# Schizosaccharomyces pombe rpl35b (Large ribosomal subunit protein eL33A)

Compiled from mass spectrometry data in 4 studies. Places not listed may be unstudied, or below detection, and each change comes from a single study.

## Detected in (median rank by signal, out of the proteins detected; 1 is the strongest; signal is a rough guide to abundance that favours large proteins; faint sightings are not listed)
cultured cells: rank 400 of 2400 (3 studies, 370 to 480)

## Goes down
Schizosaccharomyces pombe whole-cell lysates | phosphate-free medium for 8 h vs before starvation | 2.1-fold
Schizosaccharomyces pombe whole-cell lysates | phosphate-free medium for 12 h vs before starvation | 2.6-fold
Schizosaccharomyces pombe whole-cell lysates | phosphate-free medium for 24 h vs before starvation | 2.9-fold